== fabA – 3-hydroxydecanoyl-[acyl-carrier-protein] dehydratase, Rhizobium favelukesii ==

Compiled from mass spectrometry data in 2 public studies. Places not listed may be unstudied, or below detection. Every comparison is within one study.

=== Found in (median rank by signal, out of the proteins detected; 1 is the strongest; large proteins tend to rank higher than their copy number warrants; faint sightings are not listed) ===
- cultured cells [rank 260 of 3300 (1 study)]

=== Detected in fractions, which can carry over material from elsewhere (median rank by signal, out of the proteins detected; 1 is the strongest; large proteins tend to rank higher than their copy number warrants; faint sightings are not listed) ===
- cultured cells, membranes [rank 250 of 2800 (1 study)]
- cultured cells, cytosol [rank 280 of 1800 (1 study)]
- cultured cells, culture medium [rank 250 of 1000 (1 study)]